Trypanosoma cruzi TCDM_05287 – Uncharacterized protein [V5BEJ2]

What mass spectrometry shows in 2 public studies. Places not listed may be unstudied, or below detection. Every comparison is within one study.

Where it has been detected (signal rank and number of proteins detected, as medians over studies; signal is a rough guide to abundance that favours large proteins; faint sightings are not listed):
cultured cells (Trypanosoma cruzi with Rattus norvegicus); no. 2000 of 3100 (1 study)
cultured cells; no. 2300 of 3500 (2 studies, 2000 to 2500)

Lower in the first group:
Trypanosoma cruzi Sylvio X10 cell culture-derived trypomastigotes from infected H9-C2 cardiomyocyte cultures vs Trypanosoma cruzi Sylvio X10 epimastigotes from axenic culture; cell-derived trypomastigotes vs epimastigotes: 1.3x (n=4)